Tc00.1047053503453.30 (60S ribosomal protein L30, putative) in Trypanosoma cruzi [Q4D8K4]

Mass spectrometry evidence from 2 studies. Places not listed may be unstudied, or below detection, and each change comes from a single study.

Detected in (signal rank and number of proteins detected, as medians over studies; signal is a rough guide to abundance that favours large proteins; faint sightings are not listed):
- cultured cells	no. 150 of 1900 (1 study)
- cultured cells	no. 640 of 2600 (2 studies, 180 to 1100)

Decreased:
- Trypanosoma cruzi Sylvio X10 metacyclic trypomastigotes purified from culture vs Trypanosoma cruzi Sylvio X10 epimastigotes from axenic culture; metacyclic trypomastigotes vs epimastigotes: 4.3× (n=4)
- Trypanosoma cruzi Sylvio X10 amastigotes purified from infected H9-C2 cardiomyocyte cultures vs Trypanosoma cruzi Sylvio X10 epimastigotes from axenic culture; amastigotes vs epimastigotes: 4.8× (n=4)
- Trypanosoma cruzi Sylvio X10 cell culture-derived trypomastigotes from infected H9-C2 cardiomyocyte cultures vs Trypanosoma cruzi Sylvio X10 epimastigotes from axenic culture; cell-derived trypomastigotes vs epimastigotes: 1.9× (n=4)